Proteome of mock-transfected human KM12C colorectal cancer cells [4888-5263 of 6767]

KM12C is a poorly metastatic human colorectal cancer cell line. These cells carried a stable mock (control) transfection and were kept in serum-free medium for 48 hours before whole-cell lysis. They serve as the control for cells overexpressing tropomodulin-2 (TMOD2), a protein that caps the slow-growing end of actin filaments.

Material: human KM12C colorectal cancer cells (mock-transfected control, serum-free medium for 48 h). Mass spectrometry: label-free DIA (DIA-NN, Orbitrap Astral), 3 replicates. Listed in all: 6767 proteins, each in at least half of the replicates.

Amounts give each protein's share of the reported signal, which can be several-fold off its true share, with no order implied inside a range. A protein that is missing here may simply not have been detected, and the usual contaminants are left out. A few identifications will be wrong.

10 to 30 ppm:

| Symbol | Name |
| --- | --- |
| ABI2 | Abl interactor 2 |
| ACSL5 | Long-chain-fatty-acid--CoA ligase 5 |
| ACTR3B | Actin-related protein 3B |
| ACTR6 | Actin-related protein 6 |
| ACTR8 | Actin-related protein 8 |
| ADAM17 | Disintegrin and metalloproteinase domain-containing protein 17 |
| AFG2B | ATPase family gene 2 protein homolog B |
| AFTPH | Aftiphilin |
| AGAP1 | Arf-GAP with GTPase, ANK repeat and PH domain-containing protein 1 |
| AJUBA | LIM domain-containing protein ajuba |
| AKAP10 | A-kinase anchor protein 10, mitochondrial |
| AKAP13 | A-kinase anchor protein 13 |
| ALG11 | GDP-Man:Man(3)GlcNAc(2)-PP-Dol alpha-1,2-mannosyltransferase |
| ALG13 | UDP-N-acetylglucosamine transferase subunit ALG13 |
| ALKBH2 | DNA oxidative demethylase ALKBH2 |
| ANKRD27 | Ankyrin repeat domain-containing protein 27 |
| AP1S2 | AP-1 complex subunit sigma-2 |
| AP3S1 | AP-3 complex subunit sigma-1 |
| AP4M1 | AP-4 complex subunit mu-1 |
| APLF | Aprataxin and PNK-like factor |
| ARFGEF2 | Brefeldin A-inhibited guanine nucleotide-exchange protein 2 |
| ARHGAP39 | Rho GTPase-activating protein 39 |
| ARHGAP8 | Rho GTPase-activating protein 8 |
| ARHGEF10 | Rho guanine nucleotide exchange factor 10 |
| ARMC8 | Armadillo repeat-containing protein 8 |
| ARSA | Arylsulfatase A |
| ASAP1 | Arf-GAP with SH3 domain, ANK repeat and PH domain-containing protein 1 |
| ASDURF | ASNSD1 upstream open reading frame protein |
| ATP11A | Phospholipid-transporting ATPase IH |
| BACC1 | BPTF-associated chromatin complex component 1 |
| BAK1 | Bcl-2 homologous antagonist/killer |
| BCAS2 | Pre-mRNA-splicing factor SPF27 |
| BNIP2 | BCL2/adenovirus E1B 19 kDa protein-interacting protein 2 |
| C1orf174 | UPF0688 protein C1orf174 |
| C1orf226 | Uncharacterized protein C1orf226 |
| C1orf52 | UPF0690 protein C1orf52 |
| C4A/C4B | Complement C4-A |
| CARD19 | Caspase recruitment domain-containing protein 19 |
| CBR3 | Carbonyl reductase [NADPH] 3 |
| CCDC174 | Coiled-coil domain-containing protein 174 |
| CCDC85C | Coiled-coil domain-containing protein 85C |
| CCDC91 | Coiled-coil domain-containing protein 91 |
| CCDC97 | Coiled-coil domain-containing protein 97 |
| CDC42EP1 | Cdc42 effector protein 1 |
| CDC42EP4 | Cdc42 effector protein 4 |
| CDC6 | Cell division control protein 6 homolog |
| CDCA2 | Cell division cycle-associated protein 2 |
| CDK12 | Cyclin-dependent kinase 12 |
| CDK13 | Cyclin-dependent kinase 13 |
| CDK17 | Cyclin-dependent kinase 17 |
| CDK18 | Cyclin-dependent kinase 18 |
| CDK8 | Cyclin-dependent kinase 8 |
| CEP43 | Centrosomal protein 43 |
| CEP76 | Centrosomal protein of 76 kDa |
| CEP85 | Centrosomal protein of 85 kDa |
| CIZ1 | Cip1-interacting zinc finger protein |
| COBL | Protein cordon-bleu |
| COMMD3 | COMM domain-containing protein 3 |
| COMMD7 | COMM domain-containing protein 7 |
| COQ3 | Ubiquinone biosynthesis O-methyltransferase, mitochondrial |
| CORO1A | Coronin-1A |
| COX17 | Cytochrome c oxidase copper chaperone |
| CRELD1 | Protein disulfide isomerase CRELD1 |
| CRYBG3 | Very large A-kinase anchor protein |
| CSRP2 | Cysteine and glycine-rich protein 2 |
| CTDP1 | RNA polymerase II subunit A C-terminal domain phosphatase |
| CTNNA2 | Catenin alpha-2 |
| CWC25 | Pre-mRNA-splicing factor CWC25 homolog |
| CXADR | Coxsackievirus and adenovirus receptor |
| DAGLB | Diacylglycerol lipase-beta |
| DCAF7 | DDB1- and CUL4-associated factor 7 |
| DCTPP1 | dCTP pyrophosphatase 1 |
| DDR1 | Epithelial discoidin domain-containing receptor 1 |
| DENND1A | DENN domain-containing protein 1A |
| DNAJC15 | DnaJ homolog subfamily C member 15 |
| DNMBP | Dynamin-binding protein |
| DOCK11 | Dedicator of cytokinesis protein 11 |
| DROSHA | Ribonuclease 3 |
| DUSP11 | RNA/RNP complex-1-interacting phosphatase |
| EIF4ENIF1 | Eukaryotic translation initiation factor 4E transporter |
| ELMO2 | Engulfment and cell motility protein 2 |
| ELP6 | Elongator complex protein 6 |
| EOGT | EGF domain-specific O-linked N-acetylglucosamine transferase |
| EP300 | Histone acetyltransferase p300 |
| EP400 | E1A-binding protein p400 |
| ERBB3 | Receptor tyrosine-protein kinase erbB-3 |
| ESCO1 | N-acetyltransferase ESCO1 |
| EXPH5 | Exophilin-5 |
| FAM83G | Protein FAM83G |
| FBXL6 | F-box/LRR-repeat protein 6 |
| FBXO4 | F-box only protein 4 |
| FHIP2A | FHF complex subunit HOOK interacting protein 2A |
| FMNL2 | Formin-like protein 2 |
| FPGS | Folylpolyglutamate synthase, mitochondrial |
| GABARAP | Gamma-aminobutyric acid receptor-associated protein |
| GABPB1 | GA-binding protein subunit beta-1 |
| GALNT10 | Polypeptide N-acetylgalactosaminyltransferase 10 |
| GALNT18 | Polypeptide N-acetylgalactosaminyltransferase 18 |
| GDPD1 | Lysophospholipase D GDPD1 |
| GMNN | Geminin |
| GPA33 | Cell surface A33 antigen |
| GPATCH11 | G patch domain-containing protein 11 |
| GSDMB | Gasdermin-B |
| HAUS6 | HAUS augmin-like complex subunit 6 |
| HECTD4 | Probable E3 ubiquitin-protein ligase HECTD4 |
| HIRA | Protein HIRA |
| HMGN5 | High mobility group nucleosome-binding domain-containing protein 5 |
| HOMER1 | Homer protein homolog 1 |
| HOOK3 | Protein Hook homolog 3 |
| HTT | Huntingtin |
| IFNGR1 | Interferon gamma receptor 1 |
| IFT140 | Intraflagellar transport protein 140 homolog |
| IFT27 | Intraflagellar transport protein 27 homolog |
| IFT81 | Intraflagellar transport protein 81 homolog |
| IGFBP2 | Insulin-like growth factor-binding protein 2 |
| IGSF8 | Immunoglobulin superfamily member 8 |
| INCENP | Inner centromere protein |
| INO80C | INO80 complex subunit C |
| IRF9 | Interferon regulatory factor 9 |
| ISG20L2 | Interferon-stimulated 20 kDa exonuclease-like 2 |
| ISYNA1 | Inositol-3-phosphate synthase 1 |
| ITGA3 | Integrin alpha-3 |
| JPH1 | Junctophilin-1 |
| KANSL3 | KAT8 regulatory NSL complex subunit 3 |
| KAT2A | Histone acetyltransferase KAT2A |
| KAT5 | Histone acetyltransferase KAT5 |
| KATNB1 | Katanin p80 WD40 repeat-containing subunit B1 |
| KCT2 | Keratinocyte-associated transmembrane protein 2 |
| KHDC4 | KH homology domain-containing protein 4 |
| KIAA0930 | Uncharacterized protein KIAA0930 |
| KLHL26 | Kelch-like protein 26 |
| KNSTRN | Small kinetochore-associated protein |
| KPNA5 | Importin subunit alpha-6 |
| LEF1 | Lymphoid enhancer-binding factor 1 |
| LIG4 | DNA ligase 4 |
| LMBRD2 | G-protein coupled receptor-associated protein LMBRD2 |
| LNX2 | Ligand of Numb protein X 2 |
| LONP2 | Lon protease homolog 2, peroxisomal |
| LPIN1 | Phosphatidate phosphatase LPIN1 |
| LRCH4 | Leucine-rich repeat and calponin homology domain-containing protein 4 |
| LRRC42 | Leucine-rich repeat-containing protein 42 |
| LRRC8A | Volume-regulated anion channel subunit LRRC8A |
| LUM | Lumican |
| MAN2B2 | Epididymis-specific alpha-mannosidase |
| MAP3K2 | Mitogen-activated protein kinase kinase kinase 2 |
| MAP4K4 | Mitogen-activated protein kinase kinase kinase kinase 4 |
| MAPT | Microtubule-associated protein tau |
| MASTL | Serine/threonine-protein kinase greatwall |
| MBLAC2 | Acyl-coenzyme A thioesterase MBLAC2 |
| MED12 | Mediator of RNA polymerase II transcription subunit 12 |
| MED19 | Mediator of RNA polymerase II transcription subunit 19 |
| MED4 | Mediator of RNA polymerase II transcription subunit 4 |
| MEF2D | Myocyte-specific enhancer factor 2D |
| MELTF | Melanotransferrin |
| MICALL1 | MICAL-like protein 1 |
| MIF4GD | MIF4G domain-containing protein |
| MINDY3 | Ubiquitin carboxyl-terminal hydrolase MINDY-3 |
| MPP3 | MAGUK p55 subfamily member 3 |
| MRPL12 | Large ribosomal subunit protein bL12m |
| MRPL52 | Large ribosomal subunit protein mL52 |
| MRPS24 | Small ribosomal subunit protein uS3m |
| MTHFSD | Methenyltetrahydrofolate synthase domain-containing protein |
| MTMR6 | Phosphatidylinositol-3,5-bisphosphate 3-phosphatase MTMR6 |
| NAA40 | N-alpha-acetyltransferase 40 |
| NABP1 | SOSS complex subunit B2 |
| NADK | NAD kinase |
| NCOR2 | Nuclear receptor corepressor 2 |
| NDE1 | Nuclear distribution protein nudE homolog 1 |
| NECTIN3 | Nectin-3 |
| NEDD4 | E3 ubiquitin-protein ligase NEDD4 |
| NHSL1 | NHS-like protein 1 |
| NLRX1 | NLR family member X1 |
| NPNT | Nephronectin |
| NRDE2 | Nuclear exosome regulator NRDE2 |
| NUB1 | NEDD8 ultimate buster 1 |
| ORC5 | Origin recognition complex subunit 5 |
| OSTM1 | Osteopetrosis-associated transmembrane protein 1 |
| PARP9 | Protein mono-ADP-ribosyltransferase PARP9 |
| PBLD | Phenazine biosynthesis-like domain-containing protein |
| PEX16 | Peroxisomal membrane protein PEX16 |
| PHC3 | Polyhomeotic-like protein 3 |
| PHF3 | PHD finger protein 3 |
| PI4K2B | Phosphatidylinositol 4-kinase type 2-beta |
| PIEZO1 | Piezo-type mechanosensitive ion channel component 1 |
| PIGO | GPI ethanolamine phosphate transferase 3, catalytic subunit |
| PLAUR | Urokinase plasminogen activator surface receptor |
| PLEKHA2 | Pleckstrin homology domain-containing family A member 2 |
| PLEKHG4 | Puratrophin-1 |
| PLEKHM2 | Pleckstrin homology domain-containing family M member 2 |
| PLPP6 | Polyisoprenoid diphosphate/phosphate phosphohydrolase PLPP6 |
| POGLUT3 | Protein O-glucosyltransferase 3 |
| POMGNT1 | Protein O-linked-mannose beta-1,2-N-acetylglucosaminyltransferase 1 |
| POMGNT2 | Protein O-linked-mannose beta-1,4-N-acetylglucosaminyltransferase 2 |
| POMK | Protein O-mannose kinase |
| POP7 | Ribonuclease P protein subunit p20 |
| PPP4R1 | Serine/threonine-protein phosphatase 4 regulatory subunit 1 |
| PRUNE1 | Exopolyphosphatase PRUNE1 |
| PSMB10 | Proteasome subunit beta type-10 |
| PTMA | Prothymosin alpha |
| PTP4A2 | Protein tyrosine phosphatase type IVA 2 |
| PTPRG | Receptor-type tyrosine-protein phosphatase gamma |
| R3HDM4 | R3H domain-containing protein 4 |
| RAB19 | Ras-related protein Rab-19 |
| RAB43 | Ras-related protein Rab-43 |
| RAB4B | Ras-related protein Rab-4B |
| RABGAP1L | Rab GTPase-activating protein 1-like |
| RANBP10 | Ran-binding protein 10 |
| RBFOX2 | RNA binding protein fox-1 homolog 2 |
| RBL1 | Retinoblastoma-like protein 1 |
| RETREG3 | Reticulophagy regulator 3 |
| RFLNA | Refilin-A |
| RFX5 | DNA-binding protein RFX5 |
| RINT1 | RAD50-interacting protein 1 |
| RLBP1 | Retinaldehyde-binding protein 1 |
| RLIG1 | RNA ligase 1 |
| RMC1 | Regulator of MON1-CCZ1 complex |
| RNASET2 | Ribonuclease T2 |
| RPF1 | Ribosome production factor 1 |
| RPS24 | Small ribosomal subunit protein eS24 |
| RSBN1L | Lysine-specific demethylase RSBN1L |
| RUNDC1 | RUN domain-containing protein 1 |
| RUSC1 | AP-4 complex accessory subunit RUSC1 |
| SAMD4B | Protein Smaug homolog 2 |
| SASS6 | Spindle assembly abnormal protein 6 homolog |
| SATB2 | DNA-binding protein SATB2 |
| SBF1 | Myotubularin-related protein 5 |
| SCAF8 | SR-related and CTD-associated factor 8 |
| SCAPER | S phase cyclin A-associated protein in the endoplasmic reticulum |
| SCFD2 | Sec1 family domain-containing protein 2 |
| SEL1L3 | Protein sel-1 homolog 3 |
| SELENOO | Protein adenylyltransferase SelO, mitochondrial |
| SEMA4G | Semaphorin-4G |
| SENP1 | Sentrin-specific protease 1 |
| SETD1A | Histone-lysine N-methyltransferase SETD1A |
| SETX | Probable helicase senataxin |
| SFT2D3 | Vesicle transport protein SFT2C |
| SGF29 | SAGA-associated factor 29 |
| SGMS1 | Phosphatidylcholine:ceramide cholinephosphotransferase 1 |
| SH3BGRL2 | SH3 domain-binding glutamic acid-rich-like protein 2 |
| SHCBP1 | SHC SH2 domain-binding protein 1 |
| SIK3 | Serine/threonine-protein kinase SIK3 |
| SIN3B | Paired amphipathic helix protein Sin3b |
| SIRT1 | NAD-dependent protein deacetylase sirtuin-1 |
| SIRT3 | NAD-dependent protein deacetylase sirtuin-3, mitochondrial |
| SLC12A9 | Solute carrier family 12 member 9 |
| SLC25A44 | Solute carrier family 25 member 44 |
| SLC27A3 | Long-chain fatty acid transport protein 3 |
| SLC33A1 | Acetyl-coenzyme A transporter 1 |
| SLC35F2 | Solute carrier family 35 member F2 |
| SLC39A11 | Zinc transporter ZIP11 |
| SLC39A14 | Metal cation symporter ZIP14 |
| SLC6A6 | Sodium- and chloride-dependent taurine transporter |
| SLC7A6 | Y+L amino acid transporter 2 |
| SMARCD1 | SWI/SNF-related matrix-associated actin-dependent regulator of chromatin subfamily D member 1 |
| SMC6 | Structural maintenance of chromosomes protein 6 |
| SMG1 | Serine/threonine-protein kinase SMG1 |
| SMG5 | Nonsense-mediated mRNA decay factor SMG5 |
| SNIP1 | Smad nuclear-interacting protein 1 |
| SNX30 | Sorting nexin-30 |
| SOX13 | Transcription factor SOX-13 |
| SPTBN2 | Spectrin beta chain, non-erythrocytic 2 |
| SRGAP2 | SLIT-ROBO Rho GTPase-activating protein 2 |
| STBD1 | Starch-binding domain-containing protein 1 |
| STX18 | Syntaxin-18 |
| STX2 | Syntaxin-2 |
| STX6 | Syntaxin-6 |
| SYTL1 | Synaptotagmin-like protein 1 |
| TACC1 | Transforming acidic coiled-coil-containing protein 1 |
| TAF2 | Transcription initiation factor TFIID subunit 2 |
| TARBP1 | tRNA (guanosine(18)-2'-O)-methyltransferase TARBP1 |
| TASOR2 | Protein TASOR 2 |
| TBC1D13 | TBC1 domain family member 13 |
| TDP1 | Tyrosyl-DNA phosphodiesterase 1 |
| TESC | Calcineurin B homologous protein 3 |
| TIGD2 | Tigger transposable element-derived protein 2 |
| TLK2 | Serine/threonine-protein kinase tousled-like 2 |
| TMEM59 | Transmembrane protein 59 |
| TMX4 | Thioredoxin-related transmembrane protein 4 |
| TNC | Tenascin |
| TNFAIP1 | BTB/POZ domain-containing adapter for CUL3-mediated RhoA degradation protein 2 |
| TNFRSF10D | Tumor necrosis factor receptor superfamily member 10D |
| TNK1 | Non-receptor tyrosine-protein kinase TNK1 |
| TNRC6B | Trinucleotide repeat-containing gene 6B protein |
| TONSL | Tonsoku-like protein |
| TRAPPC10 | Trafficking protein particle complex subunit 10 |
| TRIM3 | Tripartite motif-containing protein 3 |
| TRIM36 | E3 ubiquitin-protein ligase TRIM36 |
| TRIM47 | E3 ubiquitin-protein ligase TRIM47 |
| TRIO | Triple functional domain protein |
| TRIT1 | tRNA dimethylallyltransferase |
| TRMT112 | Multifunctional methyltransferase subunit TRM112-like protein |
| TSC2 | Tuberin |
| TTK | Dual specificity protein kinase TTK |
| TUT1 | Speckle targeted PIP5K1A-regulated poly(A) polymerase |
| TYMS | Thymidylate synthase |
| UBTD1 | Ubiquitin domain-containing protein 1 |
| ULK3 | Serine/threonine-protein kinase ULK3 |
| UQCC4 | Ubiquinol-cytochrome c reductase complex assembly factor 4 |
| USE1 | Vesicle transport protein USE1 |
| USF2 | Upstream stimulatory factor 2 |
| USP28 | Ubiquitin carboxyl-terminal hydrolase 28 |
| UTP15 | U3 small nucleolar RNA-associated protein 15 homolog |
| VKORC1 | Vitamin K epoxide reductase complex subunit 1 |
| VPS72 | Vacuolar protein sorting-associated protein 72 homolog |
| WASHC2A | WASH complex subunit 2A |
| WWOX | WW domain-containing oxidoreductase |
| XRN1 | 5'-3' exoribonuclease 1 |
| YTHDC1 | YTH domain-containing protein 1 |
| ZC2HC1A | Zinc finger C2HC domain-containing protein 1A |
| ZC3H4 | Zinc finger CCCH domain-containing protein 4 |
| ZDHHC7 | Palmitoyltransferase ZDHHC7 |
| ZFYVE26 | Zinc finger FYVE domain-containing protein 26 |
| ZGPAT | Zinc finger CCCH-type with G patch domain-containing protein |
| ZMYND8 | MYND-type zinc finger-containing chromatin reader ZMYND8 |
| ZNF143 | Zinc finger protein 143 |
| ZNF324 | Zinc finger protein 324A |
| ZNF687 | Zinc finger protein 687 |
| ZNHIT2 | Zinc finger HIT domain-containing protein 2 |

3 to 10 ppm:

| Symbol | Description |
| --- | --- |
| ADAT1 | tRNA-specific adenosine deaminase 1 |
| ARHGAP21 | Rho GTPase-activating protein 21 |
| ARID4A | AT-rich interactive domain-containing protein 4A |
| BANF1 | Barrier-to-autointegration factor |
| BCL2L13 | Bcl-2-like protein 13 |
| BPGM | Bisphosphoglycerate mutase |
| BUD13 | BUD13 homolog |
| CAV2 | Caveolin-2 |
| CHM | Rab proteins geranylgeranyltransferase component A 1 |
| CISD3 | CDGSH iron-sulfur domain-containing protein 3, mitochondrial |
| CPNE7 | Copine-7 |
| CSTF2T | Cleavage stimulation factor subunit 2 tau variant |
| DAXX | Death domain-associated protein 6 |
| DNAJB14 | DnaJ homolog subfamily B member 14 |
| EHMT1 | Histone-lysine N-methyltransferase EHMT1 |
| FHIP2B | FHF complex subunit HOOK-interacting protein 2B |
| GBA2 | Non-lysosomal glucosylceramidase |
| GPRC5C | G-protein coupled receptor family C group 5 member C |
| HAUS8 | HAUS augmin-like complex subunit 8 |
| HEBP2 | Heme-binding protein 2 |
| MAP2K7 | Dual specificity mitogen-activated protein kinase kinase 7 |
| MCEE | Methylmalonyl-CoA epimerase, mitochondrial |
| MFN1 | Mitofusin-1 |
| MGRN1 | E3 ubiquitin-protein ligase MGRN1 |
| MIS12 | Protein MIS12 homolog |
| MRGBP | MRG/MORF4L-binding protein |
| MRM2 | rRNA methyltransferase 2, mitochondrial |
| MTRR | Methionine synthase reductase |
| NCAPH2 | Condensin-2 complex subunit H2 |
| NCOA2 | Nuclear receptor coactivator 2 |
| NR2C2AP | Nuclear receptor 2C2-associated protein |
| PIGG | GPI ethanolamine phosphate transferase 2, catalytic subunit |
| PIP5K1A | Phosphatidylinositol 4-phosphate 5-kinase type-1 alpha |
| POLR1F | DNA-directed RNA polymerase I subunit RPA43 |
| PPP1R13L | RelA-associated inhibitor |
| PRCC | Proline-rich protein PRCC |
| PWWP3A | PWWP domain-containing DNA repair factor 3A |
| R3HCC1 | R3H and coiled-coil domain-containing protein 1 |
| RAF1 | RAF proto-oncogene serine/threonine-protein kinase |
| RASA2 | Ras GTPase-activating protein 2 |
| SH3D19 | SH3 domain-containing protein 19 |
| SORBS2 | Sorbin and SH3 domain-containing protein 2 |
| TBXAS1 | Thromboxane-A synthase |
| TCF12 | Transcription factor 12 |
| TDP2 | Tyrosyl-DNA phosphodiesterase 2 |
| TJAP1 | Tight junction-associated protein 1 |
| TMEM201 | Transmembrane protein 201 |
| TOR4A | Torsin-4A |
| TPP1 | Tripeptidyl-peptidase 1 |
| TTC13 | Tetratricopeptide repeat protein 13 |
| UBASH3B | Ubiquitin-associated and SH3 domain-containing protein B |
| USP32 | Ubiquitin carboxyl-terminal hydrolase 32 |
| USP43 | Ubiquitin carboxyl-terminal hydrolase 43 |
| VIL1 | Villin-1 |
| ZBTB10 | Zinc finger and BTB domain-containing protein 10 |
| ZMYM2 | Zinc finger MYM-type protein 2 |
| ZNF462 | Zinc finger protein 462 |
| ZNF574 | Zinc finger protein 574 |